## PF3D7_0320500 nicotinamidase, Plasmodium falciparum

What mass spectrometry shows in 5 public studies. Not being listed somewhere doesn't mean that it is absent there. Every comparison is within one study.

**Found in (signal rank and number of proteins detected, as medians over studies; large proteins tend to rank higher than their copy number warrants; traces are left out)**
- asexual blood stage (Plasmodium falciparum with Homo sapiens): rank 920 of 5900 (1 study)
- cultured cells (Plasmodium falciparum with Homo sapiens): rank 1000 of 2600 (1 study)
- cultured cells: rank 1500 of 3800 (2 studies, 1000 to 2000)

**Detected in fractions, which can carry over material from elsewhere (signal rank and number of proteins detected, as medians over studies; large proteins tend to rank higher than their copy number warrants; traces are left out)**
- gametocytes, 25-35% sucrose fraction: rank 490 of 1600 (1 study)